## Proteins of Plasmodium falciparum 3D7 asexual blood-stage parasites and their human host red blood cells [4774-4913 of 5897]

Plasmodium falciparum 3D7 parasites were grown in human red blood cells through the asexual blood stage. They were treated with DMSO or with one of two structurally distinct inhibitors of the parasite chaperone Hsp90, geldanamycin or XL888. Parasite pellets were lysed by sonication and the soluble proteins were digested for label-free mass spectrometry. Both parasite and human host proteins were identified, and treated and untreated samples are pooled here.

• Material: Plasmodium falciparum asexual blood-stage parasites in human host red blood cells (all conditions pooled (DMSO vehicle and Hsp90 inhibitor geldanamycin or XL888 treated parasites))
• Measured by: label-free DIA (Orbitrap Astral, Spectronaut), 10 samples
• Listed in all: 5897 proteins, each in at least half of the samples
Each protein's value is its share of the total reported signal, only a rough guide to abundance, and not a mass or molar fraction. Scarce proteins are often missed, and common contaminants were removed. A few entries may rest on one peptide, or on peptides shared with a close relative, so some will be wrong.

{"Rank": 4774, "Gene": "PF3D7_0211700", "Protein": "Tyrosine kinase-like protein, putative", "Organism": "Plasmodium falciparum", "Share (ppm)": 16, "Detected in": "10/10"}
{"Rank": 4775, "Gene": "UGP2", "Protein": "UTP--glucose-1-phosphate uridylyltransferase", "Organism": "Homo sapiens", "Share (ppm)": 16, "Detected in": "10/10"}
{"Rank": 4776, "Gene": "PF3D7_1368800", "Protein": "DNA repair endonuclease XPF, putative", "Organism": "Plasmodium falciparum", "Share (ppm)": 16, "Detected in": "10/10"}
{"Rank": 4777, "Gene": "PF3D7_1411900", "Protein": "P1/s1 nuclease, putative", "Organism": "Plasmodium falciparum", "Share (ppm)": 16, "Detected in": "9/10"}
{"Rank": 4778, "Gene": "CD82", "Protein": "CD82 antigen", "Organism": "Homo sapiens", "Share (ppm)": 16, "Detected in": "10/10"}
{"Rank": 4779, "Gene": "ABHD17B", "Protein": "Alpha/beta hydrolase domain-containing protein 17B", "Organism": "Homo sapiens", "Share (ppm)": 16, "Detected in": "10/10"}
{"Rank": 4780, "Gene": "RRAS", "Protein": "Ras-related protein R-Ras", "Organism": "Homo sapiens", "Share (ppm)": 16, "Detected in": "10/10"}
{"Rank": 4781, "Gene": "HPCAL1", "Protein": "Hippocalcin-like protein 1", "Organism": "Homo sapiens", "Share (ppm)": 16, "Detected in": "10/10"}
{"Rank": 4782, "Gene": "COPB1", "Protein": "Coatomer subunit beta", "Organism": "Homo sapiens", "Share (ppm)": 16, "Detected in": "10/10"}
{"Rank": 4783, "Gene": "PF3D7_1243100", "Protein": "Zinc finger protein, putative", "Organism": "Plasmodium falciparum", "Share (ppm)": 16, "Detected in": "10/10"}
{"Rank": 4784, "Gene": "STK38L", "Protein": "Serine/threonine-protein kinase 38-like", "Organism": "Homo sapiens", "Share (ppm)": 16, "Detected in": "8/10"}
{"Rank": 4785, "Gene": "SHMT1", "Protein": "Serine hydroxymethyltransferase, cytosolic", "Organism": "Homo sapiens", "Share (ppm)": 16, "Detected in": "10/10"}
{"Rank": 4786, "Gene": "PF3D7_1402800", "Protein": "Uncharacterized protein", "Organism": "Plasmodium falciparum", "Share (ppm)": 16, "Detected in": "10/10"}
{"Rank": 4787, "Gene": "PF3D7_0309200", "Protein": "Aurora kinase", "Organism": "Plasmodium falciparum", "Share (ppm)": 16, "Detected in": "10/10"}
{"Rank": 4788, "Gene": "PF3D7_0321900", "Protein": "Cyclic amine resistance locus protein", "Organism": "Plasmodium falciparum", "Share (ppm)": 16, "Detected in": "10/10"}
{"Rank": 4789, "Gene": "ILF3", "Protein": "Interleukin enhancer-binding factor 3", "Organism": "Homo sapiens", "Share (ppm)": 16, "Detected in": "10/10"}
{"Rank": 4790, "Gene": "NFIA", "Protein": "Nuclear factor 1 A-type", "Organism": "Homo sapiens", "Share (ppm)": 16, "Detected in": "10/10"}
{"Rank": 4791, "Gene": "PF3D7_0221700", "Protein": "Uncharacterized protein", "Organism": "Plasmodium falciparum", "Share (ppm)": 16, "Detected in": "9/10"}
{"Rank": 4792, "Gene": "PF3D7_1477700", "Protein": "Plasmodium RESA N-terminal domain-containing protein", "Organism": "Plasmodium falciparum", "Share (ppm)": 16, "Detected in": "10/10"}
{"Rank": 4793, "Gene": "PF3D7_1033300", "Protein": "Uncharacterized protein", "Organism": "Plasmodium falciparum", "Share (ppm)": 16, "Detected in": "9/10"}
{"Rank": 4794, "Gene": "PF3D7_1467600", "Protein": "Uncharacterized protein", "Organism": "Plasmodium falciparum", "Share (ppm)": 16, "Detected in": "10/10"}
{"Rank": 4795, "Gene": "PF3D7_1235400", "Protein": "TetQ family GTPase, putative", "Organism": "Plasmodium falciparum", "Share (ppm)": 16, "Detected in": "10/10"}
{"Rank": 4796, "Gene": "PF3D7_1232600", "Protein": "Uncharacterized protein", "Organism": "Plasmodium falciparum", "Share (ppm)": 16, "Detected in": "10/10"}
{"Rank": 4797, "Gene": "PFKP", "Protein": "ATP-dependent 6-phosphofructokinase, platelet type", "Organism": "Homo sapiens", "Share (ppm)": 16, "Detected in": "9/10"}
{"Rank": 4798, "Gene": "ETFB", "Protein": "Electron transfer flavoprotein subunit beta", "Organism": "Homo sapiens", "Share (ppm)": 16, "Detected in": "8/10"}
{"Rank": 4799, "Gene": "NDE1", "Protein": "Nuclear distribution protein nudE homolog 1", "Organism": "Homo sapiens", "Share (ppm)": 16, "Detected in": "10/10"}
{"Rank": 4800, "Gene": "SNX6", "Protein": "Sorting nexin-6", "Organism": "Homo sapiens", "Share (ppm)": 16, "Detected in": "10/10"}
{"Rank": 4801, "Gene": "RPL7", "Protein": "Large ribosomal subunit protein uL30", "Organism": "Homo sapiens", "Share (ppm)": 16, "Detected in": "10/10"}
{"Rank": 4802, "Gene": "C19orf25", "Protein": "UPF0449 protein C19orf25", "Organism": "Homo sapiens", "Share (ppm)": 16, "Detected in": "10/10"}
{"Rank": 4803, "Gene": "OGDHL", "Protein": "2-oxoglutarate dehydrogenase-like, mitochondrial", "Organism": "Homo sapiens", "Share (ppm)": 16, "Detected in": "10/10"}
{"Rank": 4804, "Gene": "PF3D7_0704500", "Protein": "non-specific serine/threonine protein kinase", "Organism": "Plasmodium falciparum", "Share (ppm)": 16, "Detected in": "9/10"}
{"Rank": 4805, "Gene": "PADI3/PADI4", "Protein": "Protein-arginine deiminase type-3", "Organism": "Homo sapiens", "Share (ppm)": 16, "Detected in": "7/10"}
{"Rank": 4806, "Gene": "SEPTIN1", "Protein": "Septin-1", "Organism": "Homo sapiens", "Share (ppm)": 16, "Detected in": "10/10"}
{"Rank": 4807, "Gene": "SCAMP3", "Protein": "Secretory carrier-associated membrane protein 3", "Organism": "Homo sapiens", "Share (ppm)": 16, "Detected in": "10/10"}
{"Rank": 4808, "Gene": "APBB1IP", "Protein": "Amyloid beta A4 precursor protein-binding family B member 1-interacting protein", "Organism": "Homo sapiens", "Share (ppm)": 16, "Detected in": "8/10"}
{"Rank": 4809, "Gene": "PF3D7_1334600", "Protein": "MSP7-like protein", "Organism": "Plasmodium falciparum", "Share (ppm)": 16, "Detected in": "10/10"}
{"Rank": 4810, "Gene": "RRM1", "Protein": "Ribonucleoside-diphosphate reductase large subunit", "Organism": "Homo sapiens", "Share (ppm)": 16, "Detected in": "10/10"}
{"Rank": 4811, "Gene": "PF3D7_0523600", "Protein": "GINS subunit domain-containing protein", "Organism": "Plasmodium falciparum", "Share (ppm)": 16, "Detected in": "10/10"}
{"Rank": 4812, "Gene": "TMPPE", "Protein": "Transmembrane protein with metallophosphoesterase domain", "Organism": "Homo sapiens", "Share (ppm)": 16, "Detected in": "10/10"}
{"Rank": 4813, "Gene": "PF3D7_0614200", "Protein": "Cytosolic Fe-S cluster assembly factor NAR1, putative", "Organism": "Plasmodium falciparum", "Share (ppm)": 16, "Detected in": "10/10"}
{"Rank": 4814, "Gene": "PF3D7_0422600", "Protein": "Plasmodium RESA N-terminal domain-containing protein", "Organism": "Plasmodium falciparum", "Share (ppm)": 16, "Detected in": "10/10"}
{"Rank": 4815, "Gene": "COL22A1", "Protein": "Collagen alpha-1(XXII) chain", "Organism": "Homo sapiens", "Share (ppm)": 16, "Detected in": "9/10"}
{"Rank": 4816, "Gene": "PF3D7_0521300", "Protein": "Zinc finger protein, putative", "Organism": "Plasmodium falciparum", "Share (ppm)": 16, "Detected in": "9/10"}
{"Rank": 4817, "Gene": "PF3D7_0825000", "Protein": "Uncharacterized protein", "Organism": "Plasmodium falciparum", "Share (ppm)": 16, "Detected in": "10/10"}
{"Rank": 4818, "Gene": "LYPLAL1", "Protein": "Lysophospholipase-like protein 1", "Organism": "Homo sapiens", "Share (ppm)": 16, "Detected in": "10/10"}
{"Rank": 4819, "Gene": "PF3D7_1366700", "Protein": "Uncharacterized protein", "Organism": "Plasmodium falciparum", "Share (ppm)": 15, "Detected in": "10/10"}
{"Rank": 4820, "Gene": "SKIC3", "Protein": "Superkiller complex protein 3", "Organism": "Homo sapiens", "Share (ppm)": 15, "Detected in": "10/10"}
{"Rank": 4821, "Gene": "PF3D7_0206000", "Protein": "DNA repair protein RAD2, putative", "Organism": "Plasmodium falciparum", "Share (ppm)": 15, "Detected in": "10/10"}
{"Rank": 4822, "Gene": "RAB4A", "Protein": "Ras-related protein Rab-4A", "Organism": "Homo sapiens", "Share (ppm)": 15, "Detected in": "10/10"}
{"Rank": 4823, "Gene": "GDI1", "Protein": "Rab GDP dissociation inhibitor alpha", "Organism": "Homo sapiens", "Share (ppm)": 15, "Detected in": "10/10"}
{"Rank": 4824, "Gene": "PF3D7_0625800", "Protein": "GRIP domain-containing protein", "Organism": "Plasmodium falciparum", "Share (ppm)": 15, "Detected in": "10/10"}
{"Rank": 4825, "Gene": "PNPO", "Protein": "Pyridoxine-5'-phosphate oxidase", "Organism": "Homo sapiens", "Share (ppm)": 15, "Detected in": "10/10"}
{"Rank": 4826, "Gene": "PF3D7_1250900", "Protein": "Autophagy-related protein 16 domain-containing protein", "Organism": "Plasmodium falciparum", "Share (ppm)": 15, "Detected in": "10/10"}
{"Rank": 4827, "Gene": "PAGE5", "Protein": "P antigen family member 5", "Organism": "Homo sapiens", "Share (ppm)": 15, "Detected in": "10/10"}
{"Rank": 4828, "Gene": "MYO1C", "Protein": "Unconventional myosin-Ic", "Organism": "Homo sapiens", "Share (ppm)": 15, "Detected in": "10/10"}
{"Rank": 4829, "Gene": "MICALL2", "Protein": "MICAL-like protein 2", "Organism": "Homo sapiens", "Share (ppm)": 15, "Detected in": "10/10"}
{"Rank": 4830, "Gene": "PSIP1", "Protein": "PC4 and SFRS1-interacting protein", "Organism": "Homo sapiens", "Share (ppm)": 15, "Detected in": "10/10"}
{"Rank": 4831, "Gene": "SRXN1", "Protein": "Sulfiredoxin-1", "Organism": "Homo sapiens", "Share (ppm)": 15, "Detected in": "10/10"}
{"Rank": 4832, "Gene": "FCSK", "Protein": "L-fucose kinase", "Organism": "Homo sapiens", "Share (ppm)": 15, "Detected in": "10/10"}
{"Rank": 4833, "Gene": "HBS1L", "Protein": "HBS1-like protein", "Organism": "Homo sapiens", "Share (ppm)": 15, "Detected in": "10/10"}
{"Rank": 4834, "Gene": "NUDT1", "Protein": "Oxidized purine nucleoside triphosphate hydrolase", "Organism": "Homo sapiens", "Share (ppm)": 15, "Detected in": "10/10"}
{"Rank": 4835, "Gene": "SERPINH1", "Protein": "Serpin H1", "Organism": "Homo sapiens", "Share (ppm)": 15, "Detected in": "10/10"}
{"Rank": 4836, "Gene": "PF3D7_1018200", "Protein": "Serine/threonine-protein phosphatase", "Organism": "Plasmodium falciparum", "Share (ppm)": 15, "Detected in": "9/10"}
{"Rank": 4837, "Gene": "PF3D7_1338000", "Protein": "LMBR1 domain-containing protein, putative", "Organism": "Plasmodium falciparum", "Share (ppm)": 15, "Detected in": "10/10"}
{"Rank": 4838, "Gene": "PF3D7_0921100", "Protein": "LSM domain-containing protein", "Organism": "Plasmodium falciparum", "Share (ppm)": 15, "Detected in": "10/10"}
{"Rank": 4839, "Gene": "ATP5ME", "Protein": "ATP synthase F(0) complex subunit e, mitochondrial", "Organism": "Homo sapiens", "Share (ppm)": 15, "Detected in": "9/10"}
{"Rank": 4840, "Gene": "ERI3", "Protein": "ERI1 exoribonuclease 3", "Organism": "Homo sapiens", "Share (ppm)": 15, "Detected in": "10/10"}
{"Rank": 4841, "Gene": "SYNJ1", "Protein": "Synaptojanin-1", "Organism": "Homo sapiens", "Share (ppm)": 15, "Detected in": "10/10"}
{"Rank": 4842, "Gene": "LCLAT1", "Protein": "Lysocardiolipin acyltransferase 1", "Organism": "Homo sapiens", "Share (ppm)": 15, "Detected in": "10/10"}
{"Rank": 4843, "Gene": "PF3D7_1350300", "Protein": "Fcf2 pre-rRNA processing C-terminal domain-containing protein", "Organism": "Plasmodium falciparum", "Share (ppm)": 15, "Detected in": "10/10"}
{"Rank": 4844, "Gene": "RNASEL", "Protein": "2-5A-dependent ribonuclease", "Organism": "Homo sapiens", "Share (ppm)": 15, "Detected in": "10/10"}
{"Rank": 4845, "Gene": "PF3D7_1210900", "Protein": "GPI mannosyltransferase 1", "Organism": "Plasmodium falciparum", "Share (ppm)": 15, "Detected in": "10/10"}
{"Rank": 4846, "Gene": "PF3D7_1240300", "Protein": "Erythrocyte membrane protein 1, PfEMP1", "Organism": "Plasmodium falciparum", "Share (ppm)": 15, "Detected in": "10/10"}
{"Rank": 4847, "Gene": "PF3D7_0906890", "Protein": "Uncharacterized protein", "Organism": "Plasmodium falciparum", "Share (ppm)": 15, "Detected in": "10/10"}
{"Rank": 4848, "Gene": "PF3D7_0620300", "Protein": "Heptatricopeptide repeat-containing protein", "Organism": "Plasmodium falciparum", "Share (ppm)": 15, "Detected in": "10/10"}
{"Rank": 4849, "Gene": "SLC1A4", "Protein": "Neutral amino acid transporter A", "Organism": "Homo sapiens", "Share (ppm)": 15, "Detected in": "9/10"}
{"Rank": 4850, "Gene": "PF3D7_1254700", "Protein": "Rifin", "Organism": "Plasmodium falciparum", "Share (ppm)": 15, "Detected in": "10/10"}
{"Rank": 4851, "Gene": "PF3D7_1443600", "Protein": "Gamma-tubulin complex component, putative", "Organism": "Plasmodium falciparum", "Share (ppm)": 15, "Detected in": "10/10"}
{"Rank": 4852, "Gene": "PF14_0089", "Protein": "Uncharacterized protein PF3D7_1409200", "Organism": "Plasmodium falciparum", "Share (ppm)": 15, "Detected in": "10/10"}
{"Rank": 4853, "Gene": "DNPEP", "Protein": "Aspartyl aminopeptidase", "Organism": "Homo sapiens", "Share (ppm)": 15, "Detected in": "10/10"}
{"Rank": 4854, "Gene": "rps19", "Protein": "Apicoplast ribosomal protein S19", "Organism": "Plasmodium falciparum", "Share (ppm)": 15, "Detected in": "8/10"}
{"Rank": 4855, "Gene": "PF3D7_1405100", "Protein": "GTPase-activating protein, putative", "Organism": "Plasmodium falciparum", "Share (ppm)": 15, "Detected in": "10/10"}
{"Rank": 4856, "Gene": "MAP1S", "Protein": "Microtubule-associated protein 1S", "Organism": "Homo sapiens", "Share (ppm)": 15, "Detected in": "10/10"}
{"Rank": 4857, "Gene": "PF3D7_0409900", "Protein": "Actin-like protein, putative", "Organism": "Plasmodium falciparum", "Share (ppm)": 15, "Detected in": "7/10"}
{"Rank": 4858, "Gene": "MYDGF", "Protein": "Myeloid-derived growth factor", "Organism": "Homo sapiens", "Share (ppm)": 15, "Detected in": "10/10"}
{"Rank": 4859, "Gene": "PF3D7_0102600", "Protein": "non-specific serine/threonine protein kinase", "Organism": "Plasmodium falciparum", "Share (ppm)": 15, "Detected in": "10/10"}
{"Rank": 4860, "Gene": "ULK3", "Protein": "Serine/threonine-protein kinase ULK3", "Organism": "Homo sapiens", "Share (ppm)": 15, "Detected in": "10/10"}
{"Rank": 4861, "Gene": "PF3D7_1432600", "Protein": "Rad4 beta-hairpin domain-containing protein", "Organism": "Plasmodium falciparum", "Share (ppm)": 15, "Detected in": "10/10"}
{"Rank": 4862, "Gene": "RHOG", "Protein": "Rho-related GTP-binding protein RhoG", "Organism": "Homo sapiens", "Share (ppm)": 15, "Detected in": "10/10"}
{"Rank": 4863, "Gene": "YBX1", "Protein": "Y-box-binding protein 1", "Organism": "Homo sapiens", "Share (ppm)": 15, "Detected in": "10/10"}
{"Rank": 4864, "Gene": "PF3D7_0609200", "Protein": "Citrate synthase-like protein, putative", "Organism": "Plasmodium falciparum", "Share (ppm)": 15, "Detected in": "10/10"}
{"Rank": 4865, "Gene": "CTBP1", "Protein": "C-terminal-binding protein 1", "Organism": "Homo sapiens", "Share (ppm)": 15, "Detected in": "8/10"}
{"Rank": 4866, "Gene": "STK10", "Protein": "Serine/threonine-protein kinase 10", "Organism": "Homo sapiens", "Share (ppm)": 15, "Detected in": "10/10"}
{"Rank": 4867, "Gene": "PF3D7_0812000", "Protein": "Uncharacterized protein", "Organism": "Plasmodium falciparum", "Share (ppm)": 15, "Detected in": "10/10"}
{"Rank": 4868, "Gene": "PF3D7_0310800", "Protein": "Uncharacterized protein", "Organism": "Plasmodium falciparum", "Share (ppm)": 15, "Detected in": "10/10"}
{"Rank": 4869, "Gene": "HADHB", "Protein": "Trifunctional enzyme subunit beta, mitochondrial", "Organism": "Homo sapiens", "Share (ppm)": 15, "Detected in": "10/10"}
{"Rank": 4870, "Gene": "COTL1", "Protein": "Coactosin-like protein", "Organism": "Homo sapiens", "Share (ppm)": 15, "Detected in": "10/10"}
{"Rank": 4871, "Gene": "PF3D7_0920500", "Protein": "ADP-ribosylation factor, putative", "Organism": "Plasmodium falciparum", "Share (ppm)": 15, "Detected in": "10/10"}
{"Rank": 4872, "Gene": "PF3D7_0928700", "Protein": "Uncharacterized protein", "Organism": "Plasmodium falciparum", "Share (ppm)": 15, "Detected in": "9/10"}
{"Rank": 4873, "Gene": "CCAR2", "Protein": "Cell cycle and apoptosis regulator protein 2", "Organism": "Homo sapiens", "Share (ppm)": 15, "Detected in": "8/10"}
{"Rank": 4874, "Gene": "PF3D7_0103100", "Protein": "Vacuolar protein sorting-associated protein 51, putative", "Organism": "Plasmodium falciparum", "Share (ppm)": 15, "Detected in": "10/10"}
{"Rank": 4875, "Gene": "ITGAL", "Protein": "Integrin alpha-L", "Organism": "Homo sapiens", "Share (ppm)": 15, "Detected in": "10/10"}
{"Rank": 4876, "Gene": "PF3D7_0707800", "Protein": "RAP protein, putative", "Organism": "Plasmodium falciparum", "Share (ppm)": 15, "Detected in": "10/10"}
{"Rank": 4877, "Gene": "PF3D7_0414600", "Protein": "Acylated pleckstrin-homology domain-containing protein, putative", "Organism": "Plasmodium falciparum", "Share (ppm)": 15, "Detected in": "10/10"}
{"Rank": 4878, "Gene": "ENG", "Protein": "Endoglin", "Organism": "Homo sapiens", "Share (ppm)": 15, "Detected in": "10/10"}
{"Rank": 4879, "Gene": "DCTN6", "Protein": "Dynactin subunit 6", "Organism": "Homo sapiens", "Share (ppm)": 15, "Detected in": "7/10"}
{"Rank": 4880, "Gene": "SF3B1", "Protein": "Splicing factor 3B subunit 1", "Organism": "Homo sapiens", "Share (ppm)": 15, "Detected in": "9/10"}
{"Rank": 4881, "Gene": "rps7", "Protein": "Apicoplast ribosomal protein S7", "Organism": "Plasmodium falciparum", "Share (ppm)": 15, "Detected in": "10/10"}
{"Rank": 4882, "Gene": "RPTOR", "Protein": "Regulatory-associated protein of mTOR", "Organism": "Homo sapiens", "Share (ppm)": 15, "Detected in": "10/10"}
{"Rank": 4883, "Gene": "RAB3D", "Protein": "Ras-related protein Rab-3D", "Organism": "Homo sapiens", "Share (ppm)": 15, "Detected in": "6/10"}
{"Rank": 4884, "Gene": "RPS9", "Protein": "Small ribosomal subunit protein uS4", "Organism": "Homo sapiens", "Share (ppm)": 15, "Detected in": "10/10"}
{"Rank": 4885, "Gene": "NCAPG", "Protein": "Condensin complex subunit 3", "Organism": "Homo sapiens", "Share (ppm)": 15, "Detected in": "10/10"}
{"Rank": 4886, "Gene": "PF3D7_1356600", "Protein": "Regulator of chromosome condensation, putative", "Organism": "Plasmodium falciparum", "Share (ppm)": 15, "Detected in": "10/10"}
{"Rank": 4887, "Gene": "PF3D7_1005600", "Protein": "DnaJ protein, putative", "Organism": "Plasmodium falciparum", "Share (ppm)": 15, "Detected in": "10/10"}
{"Rank": 4888, "Gene": "PF3D7_1247300", "Protein": "GPI mannosyltransferase 2", "Organism": "Plasmodium falciparum", "Share (ppm)": 15, "Detected in": "9/10"}
{"Rank": 4889, "Gene": "PF3D7_1248600", "Protein": "GPI transamidase component PIG-S", "Organism": "Plasmodium falciparum", "Share (ppm)": 15, "Detected in": "10/10"}
{"Rank": 4890, "Gene": "PSMB10", "Protein": "Proteasome subunit beta type-10", "Organism": "Homo sapiens", "Share (ppm)": 15, "Detected in": "10/10"}
{"Rank": 4891, "Gene": "PF3D7_0313500", "Protein": "Ras-like G protein", "Organism": "Plasmodium falciparum", "Share (ppm)": 15, "Detected in": "10/10"}
{"Rank": 4892, "Gene": "PF3D7_1457600", "Protein": "Uncharacterized protein", "Organism": "Plasmodium falciparum", "Share (ppm)": 15, "Detected in": "10/10"}
{"Rank": 4893, "Gene": "PF3D7_0722700", "Protein": "Uncharacterized protein", "Organism": "Plasmodium falciparum", "Share (ppm)": 15, "Detected in": "9/10"}
{"Rank": 4894, "Gene": "FAF2", "Protein": "FAS-associated factor 2", "Organism": "Homo sapiens", "Share (ppm)": 15, "Detected in": "10/10"}
{"Rank": 4895, "Gene": "PF3D7_0920000", "Protein": "Elongation of fatty acids protein", "Organism": "Plasmodium falciparum", "Share (ppm)": 15, "Detected in": "7/10"}
{"Rank": 4896, "Gene": "ARMT1", "Protein": "Damage-control phosphatase ARMT1", "Organism": "Homo sapiens", "Share (ppm)": 15, "Detected in": "10/10"}
{"Rank": 4897, "Gene": "PF3D7_0509500", "Protein": "ERCC4 domain-containing protein, putative", "Organism": "Plasmodium falciparum", "Share (ppm)": 15, "Detected in": "7/10"}
{"Rank": 4898, "Gene": "PF3D7_1348400", "Protein": "Uncharacterized protein", "Organism": "Plasmodium falciparum", "Share (ppm)": 15, "Detected in": "10/10"}
{"Rank": 4899, "Gene": "WDFY1", "Protein": "WD repeat and FYVE domain-containing protein 1", "Organism": "Homo sapiens", "Share (ppm)": 15, "Detected in": "10/10"}
{"Rank": 4900, "Gene": "PF3D7_0615800", "Protein": "Conserved oligomeric Golgi complex subunit 4, putative", "Organism": "Plasmodium falciparum", "Share (ppm)": 15, "Detected in": "10/10"}
{"Rank": 4901, "Gene": "PF3D7_0811100", "Protein": "Mitochondrial carrier protein, putative", "Organism": "Plasmodium falciparum", "Share (ppm)": 15, "Detected in": "9/10"}
{"Rank": 4902, "Gene": "NDUFB10", "Protein": "NADH dehydrogenase [ubiquinone] 1 beta subcomplex subunit 10", "Organism": "Homo sapiens", "Share (ppm)": 15, "Detected in": "10/10"}
{"Rank": 4903, "Gene": "MYG1", "Protein": "MYG1 exonuclease", "Organism": "Homo sapiens", "Share (ppm)": 15, "Detected in": "9/10"}
{"Rank": 4904, "Gene": "PF3D7_0915700", "Protein": "Cytochrome c oxidase subunit ApiCOX30, putative", "Organism": "Plasmodium falciparum", "Share (ppm)": 15, "Detected in": "9/10"}
{"Rank": 4905, "Gene": "PF3D7_0632000", "Protein": "Rifin", "Organism": "Plasmodium falciparum", "Share (ppm)": 15, "Detected in": "7/10"}
{"Rank": 4906, "Gene": "PF3D7_1369200", "Protein": "Development protein", "Organism": "Plasmodium falciparum", "Share (ppm)": 15, "Detected in": "10/10"}
{"Rank": 4907, "Gene": "PF3D7_1458500", "Protein": "Spindle assembly abnormal protein 4, putative", "Organism": "Plasmodium falciparum", "Share (ppm)": 15, "Detected in": "10/10"}
{"Rank": 4908, "Gene": "PF3D7_1371500", "Protein": "Uncharacterized protein", "Organism": "Plasmodium falciparum", "Share (ppm)": 15, "Detected in": "10/10"}
{"Rank": 4909, "Gene": "PDIA4", "Protein": "Protein disulfide-isomerase A4", "Organism": "Homo sapiens", "Share (ppm)": 15, "Detected in": "10/10"}
{"Rank": 4910, "Gene": "CYC1", "Protein": "Cytochrome c1, heme protein, mitochondrial", "Organism": "Homo sapiens", "Share (ppm)": 15, "Detected in": "7/10"}
{"Rank": 4911, "Gene": "PF3D7_0825200", "Protein": "Translation initiation factor IF-3", "Organism": "Plasmodium falciparum", "Share (ppm)": 15, "Detected in": "10/10"}
{"Rank": 4912, "Gene": "RO60", "Protein": "RNA-binding protein RO60", "Organism": "Homo sapiens", "Share (ppm)": 15, "Detected in": "10/10"}
{"Rank": 4913, "Gene": "QNG1", "Protein": "Queuosine 5'-phosphate N-glycosylase/hydrolase", "Organism": "Homo sapiens", "Share (ppm)": 15, "Detected in": "10/10"}